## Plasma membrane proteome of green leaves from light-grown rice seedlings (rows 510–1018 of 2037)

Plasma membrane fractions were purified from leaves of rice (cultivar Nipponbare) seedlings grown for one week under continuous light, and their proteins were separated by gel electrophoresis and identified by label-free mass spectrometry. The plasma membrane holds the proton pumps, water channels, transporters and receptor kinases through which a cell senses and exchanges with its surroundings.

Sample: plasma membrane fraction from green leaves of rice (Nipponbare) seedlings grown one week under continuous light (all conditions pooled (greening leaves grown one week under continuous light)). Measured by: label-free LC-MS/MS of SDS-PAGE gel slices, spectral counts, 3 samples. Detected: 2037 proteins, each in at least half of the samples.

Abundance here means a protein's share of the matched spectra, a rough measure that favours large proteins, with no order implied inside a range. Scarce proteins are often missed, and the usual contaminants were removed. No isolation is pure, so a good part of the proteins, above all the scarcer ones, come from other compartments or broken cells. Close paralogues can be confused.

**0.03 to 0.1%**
- A0A0E0FEX6 – Ribosomal_S7 domain-containing protein
- A0A0E0FLH2 – ABC transporter C family member 13
- A0A0E0FLZ9 – KOW domain-containing protein
- A0A0E0FQG9 – UBIQUITIN_CONJUGAT_2 domain-containing protein
- A0A0E0G252 – V-type proton ATPase catalytic subunit A
- A0A0E0G403 – Aquaporin NIP1-1
- A0A0E0GE00 – CYTOSOL_AP domain-containing protein
- A0A0E0GGT4 – CitMHS domain-containing protein
- A0A0E0GL91 – Protein kinase domain-containing protein
- A0A0E0GNX0 – 40S ribosomal protein SA
- A0A0E0GRV7 – Fmp27_GFWDK domain-containing protein
- A0A0E0GUE4 – malate dehydrogenase
- A0A0E0GVM8 – Chalcone-flavonone isomerase family protein
- A0A0E0H5I6 – V-type proton ATPase subunit G
- A0A0E0H5V1 – Coatomer subunit epsilon
- A0A0E0H8C3 – Uncharacterized protein
- A0A0E0H8R3 – WEB family protein
- A0A0E0H8W3 – DUF4005 domain-containing protein
- A0A0E0H9C4 – ABC transporter domain-containing protein
- A0A0E0H9U9 – protein disulfide-isomerase
- A0A0E0HD43 – Peptidase_M24 domain-containing protein
- A0A0E0HHB8 – DUF4005 domain-containing protein
- A0A0E0HIK0 – Peptidase A1 domain-containing protein
- A0A0E0HKA1 – LIMR family protein
- A0A0E0HLQ4 – Longin domain-containing protein
- A0A0E0I080 – Fiber protein Fb34
- A0A0E0I1K2 – ABC transporter domain-containing protein
- A0A0E0I2D4 – DAGKc domain-containing protein
- A0A0E0I378 – Eukaryotic translation initiation factor 5A
- A0A0E0I4B5 – AAI domain-containing protein
- A0A0E0I816 – Aconitate hydratase
- A0A0E0IAA7 – Ribosomal_L7Ae domain-containing protein
- A0A0E0IE01 – FAS1 domain-containing protein
- A0A0E0IEZ0 – Ribosomal protein L22
- A0A0E0IFC6 – Protein NAP1
- A0A0E0IFI4 – PCI domain-containing protein
- A0A0E0IFX7 – Uncharacterized protein
- A0A0E0IGK1 – PB1 domain-containing protein
- A0A0E0IGV1 – Acetyl-CoA C-acetyltransferase
- A0A0E0ITA5 – Tubulin beta chain
- A0A0E0IUP1 – NADPH-protochlorophyllide oxidoreductase
- A0A0E0IVU4 – Protein kinase domain-containing protein
- A0A0E0IWL0 – 60S ribosomal protein L27
- A0A0E0IYB1 – Elongation factor 1-gamma
- A0A0E0IYD4 – DUF3700 domain-containing protein
- A0A0E0J3K5 – X8 domain-containing protein
- A0A0E0J487 – Patatin
- A0A0E0JAA3 – Aminopeptidase
- B1052H09.108 – Eukaryotic translation initiation factor 3 subunit I
- B1104G07.4-2 – Os08g0355400 protein
- B1144D11.1 – Putative dicarboxylate transporter
- BRI1 – Brassinosteroid LRR receptor kinase BRI1
- C4HL – Trans-cinnamate 4-monooxygenase
- CDT4 – Protein CADMIUM TOLERANCE 4
- cip1 – 60S ribosomal protein L13
- DHAR1 – Probable glutathione S-transferase DHAR1, cytosolic
- GBP – GTP-binding protein
- GPA1 – Guanine nucleotide-binding protein alpha-1 subunit
- H0306F03.5 – H0306F03.5 protein
- LOC_Os03g10090 – Mannitol transporter, putative, expressed
- LOC_Os03g44560 – Expressed protein
- LOC_Os10g23100 – Os10g0377400 protein
- LOC_Os11g07680 – Dirigent protein
- LOC_Os11g13890 – Chlorophyll a-b binding protein, chloroplastic
- LOC_Os11g37050 – Leucine Rich Repeat family protein, expressed
- LOC_Os12g02380 – Elongation factor P, putative, expressed
- LOC_Os12g08760 – Carboxyvinyl-carboxyphosphonate phosphorylmutase, putative, expressed
- OJ1065_B06.19-1 – Chlorophyll a-b binding protein, chloroplastic
- OJ1191_A10.119 – Peptidylprolyl isomerase
- OJ1351_C05.119 – Reticulon-like protein
- OJ1362_G11.15 – Putative 60S ribosomal L28 protein
- OJ2056_H01.22-1 – Putative 60S ribosomal protein L31
- Os01g0317800 – Os01g0317800 protein
- Os01g0736900 – Reticulon-like protein
- Os01g0771900 – Os01g0771900 protein
- Os01g0835500 – Os01g0835500 protein
- Os02g0126700 – Small nuclear ribonucleoprotein E
- Os02g0717100 – Os02g0717100 protein
- Os02g0753800 – Annexin
- Os03g0109600 – Nascent polypeptide-associated complex subunit beta
- Os03g0161200 – Os03g0161200 protein
- Os03g0227000 – Coatomer subunit gamma-1
- Os04g0137500 – Os04g0137500 protein
- Os04g0457000 – Chlorophyll a-b binding protein, chloroplastic
- Os04g0462500 – G-box binding factor
- Os04g0483500 – OSJNBa0081L15.5 protein
- Os05g0151400 – Os05g0151400 protein
- Os05g0163300 – Os05g0163300 protein
- Os05g0304600 – Lipoxygenase
- Os06g0173100 – Os06g0173100 protein
- Os06g0175500 – Os06g0175500 protein
- Os06g0306600 – Os06g0306600 protein
- Os06g0711900 – Os06g0711900 protein
- Os07g0151200 – Os07g0151200 protein
- Os07g0562700 – Chlorophyll a-b binding protein, chloroplastic
- Os07g0662500 – Elongation factor 1-beta
- Os08g0137400 – Os08g0137400 protein
- Os08g0141300 – 27k vesicle-associated membrane protein-associated protein-like
- Os08g0178700 – diacylglycerol kinase
- Os08g0203400 – Os08g0203400 protein
- Os08g0500300 – Probable protein phosphatase 2C 66
- Os09g0570300 – Os09g0570300 protein
- Os11g0189600 – Parkeol synthase
- Os12g0117800 – Os12g0117800 protein
- Os12g0119800 – Os12g0119800 protein
- Os12g0615400 – 2-methyl-6-phytyl-1,4-hydroquinone methyltransferase 2, chloroplastic
- OsI_00687 – Uncharacterized protein
- OsI_01485 – MDR-like ABC transporter
- OsI_01550 – Uncharacterized protein
- OsI_01884 – 40S ribosomal protein S4
- OsI_04340 – Histone H4
- OsI_05789 – X8 domain-containing protein
- OsI_06397 – CASP-like protein 2D1
- OsI_07870 – 60S ribosomal protein L6
- OsI_07935 – Uncharacterized protein
- OsI_08819 – Uncharacterized protein
- OsI_09437 – TOG domain-containing protein
- OsI_09982 – CYRIA/CYRIB Rac1 binding domain-containing protein
- OsI_10952 – ENTH domain-containing protein
- OsI_11522 – Uncharacterized protein
- OsI_13337 – Adenylyl cyclase-associated protein
- OsI_13929 – Thioredoxin
- OsI_13967 – CCT-theta
- OsI_16374 – PCI domain-containing protein
- OsI_16991 – SSD domain-containing protein
- OsI_17031 – DUF4005 domain-containing protein
- OsI_17434 – Gamma-soluble NSF attachment protein
- OsI_18149 – Cytochrome b5 heme-binding domain-containing protein
- OsI_19212 – Protein kinase domain-containing protein
- OsI_19330 – Uncharacterized protein
- OsI_19411 – MHD domain-containing protein
- OsI_19799 – COBRA-like protein
- OsI_20924 – Uncharacterized protein
- OsI_21011 – Eukaryotic translation initiation factor 3 subunit D
- OsI_21084 – Malate dehydrogenase
- OsI_22198 – Annexin
- OsI_27602 – 60S acidic ribosomal protein P1
- OsI_30063 – Protein kinase domain-containing protein
- OsI_30396 – Polyadenylate-binding protein
- OsI_35649 – Abhydrolase_3 domain-containing protein
- OsI_37230 – Chalcone-flavonone isomerase family protein
- OSJNBa0042L16.18 – OSJNBa0042L16.18 protein
- OSJNBb0041B22.109 – Receptor-like serine/threonine-protein kinase
- OSJNBb0081K01.9 – 60S ribosomal protein L13a-2, putative, expressed
- OsJ_02311 – Protein ROOT HAIR DEFECTIVE 3 homolog
- OsJ_02950 – FAS1 domain-containing protein
- OsJ_16821 – Actin
- OsJ_21705 – T-complex protein 1 subunit epsilon
- OsJ_24632 – Oxygen-evolving enhancer protein 3, chloroplastic
- OsJ_26511 – Uncharacterized protein
- OsJ_29920 – leucine--tRNA ligase
- OsJ_31927 – Nascent polypeptide-associated complex subunit beta
- OsJ_31968 – Putative myosin
- OsJ_32247 – Glutathione S-transferase
- OsJ_35559 – AP complex subunit sigma
- OsJ_36127 – ubiquitinyl hydrolase 1
- P0034C09.1-2 – (Rice Genome Annotation Project) OsWAK10a - OsWAK receptor-like cytoplasmic kinase
- P0461B08.3 – Putative UDP-glucose:glycoprotein glucosyltransferase
- PETs – Polyprotein of EF-Ts, chloroplastic
- psaA – Photosystem I P700 chlorophyll a apoprotein A1
- PSD2 – Phosphatidylserine decarboxylase proenzyme 2
- Q5R1J3 – Cytochrome P450
- RAC6 – Rac-like GTP-binding protein 6
- RCS3 – Cysteine synthase
- rpl10 – 50S ribosomal protein L10
- RPN10 – 26S proteasome non-ATPase regulatory subunit 4 homolog
- SEC31 – Sec31p
- TRXH – Thioredoxin H1
- VIPP1 – Membrane-associated protein VIPP1, chloroplastic
- WSS1 – Receptor protein kinase WSS1
- Y14A – RNA-binding protein Y14A

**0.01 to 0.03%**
- A0A0E0FK08 – Ribosomal_L7Ae domain-containing protein
- A0A0E0FKD2 – Aspartic proteinase
- A0A0E0FQ69 – Uncharacterized protein
- A0A0E0FS73 – Ras-related protein Rab7
- A0A0E0FS92 – DUF4005 domain-containing protein
- A0A0E0FT83 – 60S ribosomal protein L18a
- A0A0E0FV05 – Protein kinase domain-containing protein
- A0A0E0FWT5 – Receptor-like serine/threonine-protein kinase
- A0A0E0FWY6 – PfkB domain-containing protein
- A0A0E0FYD9 – Heparan-alpha-glucosaminide N-acetyltransferase catalytic domain-containing protein
- A0A0E0FZ84 – S10_plectin domain-containing protein
- A0A0E0FZM3 – Uncharacterized protein
- A0A0E0FZP6 – Cysteine synthase
- A0A0E0G138 – ATP synthase subunit alpha
- A0A0E0G240 – Protein kinase domain-containing protein
- A0A0E0G5F1 – FAS1 domain-containing protein
- A0A0E0GA06 – F-box domain-containing protein
- A0A0E0GB91 – Large ribosomal subunit protein uL11c
- A0A0E0GFG7 – 4a-hydroxytetrahydrobiopterin dehydratase
- A0A0E0GG49 – Protein kinase domain-containing protein
- A0A0E0GGK0 – Major facilitator superfamily (MFS) profile domain-containing protein
- A0A0E0GHZ2 – STAS domain-containing protein
- A0A0E0GIN9 – Uncharacterized protein
- A0A0E0GL95 – CASP-like protein
- A0A0E0GM05 – Phospholipid-transporting ATPase
- A0A0E0GM45 – Ribosomal protein L19
- A0A0E0GMF4 – Superoxide dismutase
- A0A0E0GR02 – Ribosomal_L16 domain-containing protein
- A0A0E0GS53 – ATP synthase CF0 subunit I
- A0A0E0GUG7 – Glucose-6-phosphate isomerase
- A0A0E0GVD3 – Remorin_C domain-containing protein
- A0A0E0GWA8 – GTP-binding protein
- A0A0E0GWB1 – Water stress and hypersensitive response domain-containing protein
- A0A0E0GYB4 – MPN domain-containing protein
- A0A0E0H1L9 – PLAT domain-containing protein
- A0A0E0H1N7 – MDR-like ABC transporter
- A0A0E0H2B4 – Glucose-6-phosphate 1-dehydrogenase
- A0A0E0H2Z7 – Glutaredoxin domain-containing protein
- A0A0E0H431 – Glutathione peroxidase
- A0A0E0H7T1 – RCK N-terminal domain-containing protein
- A0A0E0H8I8 – Uncharacterized protein
- A0A0E0H8J8 – BAG domain-containing protein
- A0A0E0H9A1 – Serine/threonine-protein phosphatase
- A0A0E0H9D1 – PDZ domain-containing protein
- A0A0E0HA21 – CBM20 domain-containing protein
- A0A0E0HB99 – EMC1_C domain-containing protein
- A0A0E0HC73 – Uncharacterized protein
- A0A0E0HCG6 – Small nuclear ribonucleoprotein Sm D2
- A0A0E0HD23 – CASP-like protein
- A0A0E0HDU5 – Aldehyde dehydrogenase
- A0A0E0HHY9 – Cytochrome b561 and DOMON domain-containing protein
- A0A0E0HIB8 – Glutathione S-transferase
- A0A0E0HIC7 – glutathione transferase
- A0A0E0HJA9 – Bacterial Ig-like domain-containing protein
- A0A0E0HL60 – Ubiquitin-like domain-containing protein
- A0A0E0HUL3 – Heat shock 70 kDa protein 16
- A0A0E0HZY1 – Uncharacterized protein
- A0A0E0I4V7 – Uncharacterized GPI-anchored protein At5g19230-like domain-containing protein
- A0A0E0IC14 – Aldedh domain-containing protein
- A0A0E0ICN1 – Ribosomal_L2_C domain-containing protein
- A0A0E0IDM6 – FAS1 domain-containing protein
- A0A0E0IE05 – Aminotran_5 domain-containing protein
- A0A0E0II19 – Translocon Sec61/SecY plug domain-containing protein
- A0A0E0IL31 – Uncharacterized protein
- A0A0E0IM86 – GRAM domain-containing protein
- A0A0E0IPN9 – Profilin
- A0A0E0IT83 – Cellulose synthase
- A0A0E0IWU3 – Plant intracellular Ras-group-related LRR protein 5
- A0A0E0J7D3 – WD_REPEATS_REGION domain-containing protein
- A0A0E0J937 – Uncharacterized protein
- A0A0E0J9V4 – AA_TRNA_LIGASE_II domain-containing protein
- A0A0E0JAV7 – Eukaryotic translation initiation factor 5A
- A0A0E0JBN6 – Nucleobase-ascorbate transporter 3
- A0A0E0JBQ8 – Protein transport protein Sec61 subunit beta
- ABCG31 – ABC transporter G family member 31
- ABCG36 – ABC transporter G family member 36
- B1012G11.46 – Putative non-phototropic hypocotyl 3
- B7ENG6 – Translocon-associated protein subunit beta
- CESA9 – Cellulose synthase A catalytic subunit 9 [UDP-forming]
- clpP – ATP-dependent Clp protease proteolytic subunit
- CYP93G2 – Cytochrome P450 93G2
- DJA8 – Chaperone protein dnaJ A8, chloroplastic
- eIF-5A – Eukaryotic translation initiation factor 5A
- GLO5 – Glycolate oxidase 5
- GME-1 – GDP-mannose 3,5-epimerase 1
- H2B.10 – Histone H2B.10
- HRL – HRL protein
- LOC_Os03g04750 – 60S ribosomal protein L21, putative, expressed
- LOC_Os03g08440 – 40S ribosomal protein SA
- LOC_Os03g10370 – Os03g0200800 protein
- LOC_Os03g14450 – Enolase 2, putative, expressed
- LOC_Os03g14900 – NB-ARC domain containing protein, expressed
- LOC_Os03g17070 – ATP synthase B chain, chloroplast, putative, expressed
- LOC_Os03g25440 – Expressed protein
- LOC_Os03g42220 – Os03g0619400 protein
- LOC_Os03g46770 – Glycin-rich RNA-binding protein
- LOC_Os03g47410 – Gag-pol polyprotein
- LOC_Os03g57340 – DnaJ protein, putative, expressed
- LOC_Os03g59710 – Os03g0811700 protein
- LOC_Os03g59740 – ADP-ribosylation factor
- LOC_Os03g64210 – 60 kDa chaperonin alpha subunit
- LOC_Os10g28610 – Expressed protein
- LOC_Os10g38700 – Glutathione S-transferase GSTU6, putative, expressed
- LOC_Os11g04220 – HEAT repeat family protein, expressed
- LOC_Os11g06860 – Expressed protein
- LOC_Os11g35400 – AMP-binding enzyme family protein, expressed
- LOC_Os11g42660 – Leucine Rich Repeat family protein, expressed
- LOC_Os11g43250 – Leucine Rich Repeat family protein, expressed
- LOC_Os12g29550 – Expressed protein
- MDAR3 – Monodehydroascorbate reductase 3, cytosolic
- NIP2-2 – Aquaporin NIP2-2
- OJ1007_D04.22 – Putative Ras-GTPase activating protein SH3 domain-binding protein 2
- OJ1715_A07.14 – Putative ras-related protein
- OJ1743A09.6 – Receptor-like serine/threonine-protein kinase
- OJ991214_12.17 – OJ991214_12.17 protein
- Os01g0106300 – Os01g0106300 protein
- Os01g0191200 – Os01g0191200 protein
- Os01g0210600 – Os01g0210600 protein
- Os01g0227300 – Os01g0227300 protein
- Os01g0238600 – Os01g0238600 protein
- Os01g0264600 – Os01g0264600 protein
- Os01g0372700 – Os01g0372700 protein
- Os01g0511300 – Os01g0511300 protein
- Os01g0531500 – Os01g0531500 protein
- Os01g0731000 – Os01g0731000 protein
- Os01g0769700 – Os01g0769700 protein
- Os01g0938900 – NAC transcription factor
- Os02g0105500 – Calmodulin-binding protein-like
- Os02g0128100 – Os02g0128100 protein
- Os02g0223700 – Os02g0223700 protein
- Os02g0234800 – Os02g0234800 protein
- Os02g0244700 – Os02g0244700 protein
- Os02g0287000 – 40S ribosomal protein S3a
- Os02g0332200 – T-complex protein 1 subunit delta
- Os02g0478700 – 40S ribosomal protein S27
- Os02g0586500 – Small nuclear ribonucleoprotein Sm D1
- Os02g0596500 – Os02g0596500 protein
- Os02g0608500 – Os02g0608500 protein
- Os02g0715400 – Os02g0715400 protein
- Os02g0718900 – ATP/ADP translocator
- Os02g0753300 – Os02g0753300 protein
- Os03g0167100 – Os03g0167100 protein
- Os03g0196400 – CASP-like protein Os03g0196400
- Os03g0645100 – Pyruvate dehydrogenase E1 component subunit beta-4, chloroplastic
- Os03g0801600 – Os03g0801600 protein
- Os04g0234600 – OSJNBa0042F21.13 protein
- Os04g0244800 – OSJNBa0091C12.3 protein
- Os04g0376000 – OSJNBb0006N15.8 protein
- Os04g0393900 – Os04g0393900 protein
- Os04g0551800 – OSJNBa0010H02.6 protein
- Os04g0563801 – Os04g0563801 protein
- Os04g0574200 – OSJNBa0019K04.16 protein
- Os04g0606500 – OSJNBa0035M09.9 protein
- Os04g0670000 – Reticulon-like protein
- Os04g0678200 – OSJNBa0064G10.22 protein
- Os04g0689500 – Os04g0689500 protein
- Os05g0100800 – Os05g0100800 protein
- Os05g0147400 – Chaperonin protein
- Os05g0227700 – Eukaryotic translation initiation factor 3 subunit L
- Os05g0274900 – Ribosomal protein L15
- Os05g0414700 – Os05g0414700 protein
- Os05g0477300 – 40S ribosomal protein S26
- Os05g0489200 – Os05g0489200 protein
- Os05g0503300 – Os05g0503300 protein
- Os05g0508500 – Thioredoxin
- Os05g0516800 – Os05g0516800 protein
- Os05g0594700 – Os05g0594700 protein
- Os06g0163300 – Os06g0163300 protein
- Os06g0177100 – Proteasome subunit alpha type-4-3
- Os06g0297700 – Os06g0297700 protein
- Os06g0503400 – Reticulon-like protein
- Os06g0656300 – CASP-like protein 2C1
- Os06g0687800 – Os06g0687800 protein
- Os06g0728600 – Calcium-binding EF hand protein-like
- Os07g0148900 – Os07g0148900 protein
- Os07g0150200 – 40S ribosomal protein S12
- Os07g0200000 – Os07g0200000 protein
- Os07g0456700 – Os07g0456700 protein
- Os07g0507000 – Probable protein phosphatase 2C 62
- Os07g0557100 – Os07g0557100 protein
- Os07g0558800 – Os07g0558800 protein
- Os08g0524600 – Os08g0524600 protein
- Os08g0546100 – Os08g0546100 protein
- Os09g0127800 – Coatomer subunit alpha-3
- Os09g0308900 – Os09g0308900 protein
- Os09g0355400 – Os09g0355400 protein
- Os09g0503100 – Os09g0503100 protein
- Os09g0530000 – Os09g0530000 protein
- Os10g0539900 – Os10g0539900 protein
- Os11g0499600 – Os11g0499600 protein
- Os12g0623900 – 5-methyltetrahydropteroyltriglutamate--homocysteine methyltransferase 1
- Os12g0624000 – 5-methyltetrahydropteroyltriglutamate--homocysteine methyltransferase 2
- OSIGBa0102D10.7 – OSIGBa0102D10.7 protein
- OSIGBa0132E09-OSIGBa0108L24.16 – OSIGBa0132E09-OSIGBa0108L24.16 protein
- OsI_00040 – Uncharacterized protein
- OsI_00494 – FAS1 domain-containing protein
- OsI_01091 – TPT domain-containing protein
- OsI_01208 – Importin subunit alpha
- OsI_01645 – Protein kinase domain-containing protein
- OsI_02873 – Uncharacterized protein
- OsI_029135 – Proteasome subunit alpha type-7-A
- OsI_03369 – ENTH domain-containing protein
- OsI_04204 – Protein MOR1
- OsI_04557 – Uncharacterized protein
- OsI_04603 – Uncharacterized protein
- OsI_05385 – Cytochrome b5
- OsI_05455 – glycerate dehydrogenase
- OsI_05466 – Small nuclear ribonucleoprotein Sm D3
- OsI_06059 – Ribosomal_L18e/L15P domain-containing protein
- OsI_06243 – Chlorophyll a-b binding protein, chloroplastic
- OsI_06285 – Alba domain-containing protein
- OsI_06757 – protein-serine/threonine phosphatase
- OsI_07318 – Protein kinase domain-containing protein
- OsI_08122 – GLTP domain-containing protein
- OsI_08192 – Proteasome subunit alpha type
- OsI_09223 – Eukaryotic translation initiation factor 3 subunit G
- OsI_09791 – PLAC8 family protein
- OsI_10395 – AA_TRNA_LIGASE_II domain-containing protein
- OsI_11150 – S1 motif domain-containing protein
- OsI_11742 – t-SNARE coiled-coil homology domain-containing protein
- OsI_11874 – 40S ribosomal protein S6
- OsI_12206 – ABC transporter domain-containing protein
- OsI_12812 – Serine/threonine-protein phosphatase
- OsI_13105 – Uncharacterized protein
- OsI_13754 – Reticulon-like protein
- OsI_14137 – non-specific serine/threonine protein kinase
- OsI_14222 – LEA_2 domain-containing protein
- OsI_15649 – Uncharacterized protein
- OsI_16279 – 60S ribosomal protein L6
- OsI_16488 – 6,7-dimethyl-8-ribityllumazine synthase
- OsI_17131 – non-specific serine/threonine protein kinase
- OsI_17293 – Uncharacterized protein
- OsI_18064 – Uncharacterized protein
- OsI_18204 – Cupin type-1 domain-containing protein
- OsI_18348 – Peroxidase
- OsI_18614 – Thioredoxin
- OsI_19156 – Glyco_hydro_18 domain-containing protein
- OsI_19205 – Eukaryotic translation initiation factor 3 subunit I
- OsI_20226 – 60S ribosomal protein L36
- OsI_20356 – Protein kinase domain-containing protein
- OsI_20362 – Protein kinase domain-containing protein
- OsI_20842 – WPP domain-containing protein
- OsI_21721 – Proteasome subunit beta
- OsI_23353 – 40S ribosomal protein S24
- OsI_23870 – Proteasome subunit beta
- OsI_24074 – CRAL-TRIO domain-containing protein
- OsI_24560 – SOR_SNZ domain-containing protein
- OsI_24575 – Uncharacterized protein
- OsI_24663 – Protein kinase domain-containing protein
- OsI_25360 – Epimerase domain-containing protein
- OsI_26157 – Malvidin galactosylase UGT88C3
- OsI_26501 – Protein kinase domain-containing protein
- OsI_26845 – Ribosomal_L18e/L15P domain-containing protein
- OsI_26945 – Protein kinase domain-containing protein
- OsI_27138 – BLE2 protein
- OsI_27480 – Cytochrome b561 domain-containing protein
- OsI_28440 – Uncharacterized protein
- OsI_30161 – PEROXIDASE_4 domain-containing protein
- OsI_30253 – Glutaredoxin domain-containing protein
- OsI_30989 – Uncharacterized protein
- OsI_31164 – leucine--tRNA ligase
- OsI_31368 – MFS domain-containing protein
- OsI_34332 – Cytochrome b5 heme-binding domain-containing protein
- OsI_37876 – UVR domain-containing protein
- OsI_38468 – 40S ribosomal protein S29
- OSJNBa0004L11.14 – BRASSINOSTEROID INSENSITIVE 1-associated receptor kinase 1, putative, expressed
- OSJNBa0007M04.6 – Putative disease resistance protein
- OSJNBa0016A21.128-2 – 40S ribosomal protein S12
- OSJNBa0033P04.24 – Uncharacterized protein
- OSJNBa0036E18.21 – Ribosomal protein S3
- OSJNBa0042I15.15 – OSJNBa0042I15.15 protein
- OSJNBa0057G07.13 – Putative NPH3 domain containing protein
- OSJNBa0070C17.20 – OSJNBa0070C17.20 protein
- OSJNBa0087F21.6 – Putative villin
- OSJNBb0016M10.6 – DUF7792 domain-containing protein
- OSJNBb0021G19.12 – Expressed protein
- OSJNBb0034P05.1 – Expressed protein
- OSJNBb0075K12.15 – Photosystem II protein D1
- OSJNBb0076N15.12 – 3-ketoacyl-CoA synthase
- OsJ_00954 – Reticulon-like protein
- OsJ_01050 – Protein kinase domain-containing protein
- OsJ_03530 – Aspartate aminotransferase
- OsJ_05217 – TPR_REGION domain-containing protein
- OsJ_05390 – Pyr_redox_2 domain-containing protein
- OsJ_05800 – Nuclear pore complex protein NUP205
- OsJ_08115 – Heat shock 70 kDa protein 17
- OsJ_10127 – SEC7 domain-containing protein
- OsJ_10651 – Protein kinase domain-containing protein
- OsJ_10878 – Large ribosomal subunit protein uL6c
- OsJ_12325 – UBIQUITIN_CONJUGAT_2 domain-containing protein
- OsJ_12499 – Serine hydroxymethyltransferase
- OsJ_12727 – Small ribosomal subunit protein uS9c
- OsJ_13628 – Protein transport protein Sec24-like
- OsJ_15013 – MFS domain-containing protein
- OsJ_21404 – Phospholipid-transporting ATPase
- OsJ_21589 – T-complex protein 1 subunit gamma
- OsJ_23522 – Dolichyl-diphosphooligosaccharide--protein glycosyltransferase 48 kDa subunit
- OsJ_25466 – 4-alpha-glucanotransferase
- OsJ_27983 – J domain-containing protein
- OsJ_29652 – Abhydrolase_3 domain-containing protein
- OsJ_33105 – Aa_trans domain-containing protein
- OsJ_33541 – Protein kinase domain-containing protein
- OsJ_37020 – GSDH domain-containing protein
- OsRPT2b – 26S protease regulatory subunit 4, putative, expressed
- P0028E10.22 – Hydrolase-like protein
- P0417E03.30-2 – Putative microtubule-associated protein
- P0417G05.18 – Putative receptor-like kinase
- P0468H06.14-1 – Peptidylprolyl isomerase
- P0480E02.19-2 – Putative ribosomal protein L26
- P0481E12.49-1 – GTP-binding protein GTP1
- P0504A05.5 – Calcium-transporting ATPase
- P0541H01.1 – Putative beta 1,3 glucan synthase
- P0560B06.11 – Os01g0367700 protein
- P0569E11.2-1 – Os09g0535000 protein
- P0623A10.9-1 – Os06g0686400 protein
- P0686C03.148 – Calcium-transporting ATPase
- P0690B02.26-1 – Os01g0721900 protein
- PAA1 – Proteasome subunit alpha type-6
- PAF1 – Proteasome subunit alpha type-1
- PAG1 – Proteasome subunit alpha type-3
- petB – Cytochrome b6
- PP2A1 – Serine/threonine-protein phosphatase PP2A-1 catalytic subunit
- psbC – Photosystem II CP43 reaction center protein
- psbD – Photosystem II D2 protein
- PUB24 – U-box domain-containing protein 24
- RCABP69 – Chlorophyll a-b binding protein, chloroplastic
- RCS1 – Cysteine synthase
- rpl23 – 50S ribosomal protein L23, chloroplastic
- RPN2 – Dolichyl-diphosphooligosaccharide--protein glycosyltransferase subunit 2
- rps2 – Small ribosomal subunit protein uS2c
- RPS7 – Small ribosomal subunit protein eS7
- SalT – Salt stress-induced protein
- SCAMP5 – Secretory carrier-associated membrane protein 5
- SERK4 – LRR receptor kinase SERK2
- SUS6 – Sucrose synthase 6
- THI1 – Thiamine thiazole synthase, chloroplastic
- TUBB8 – Tubulin beta-8 chain
- UGD4 – UDP-glucose 6-dehydrogenase 4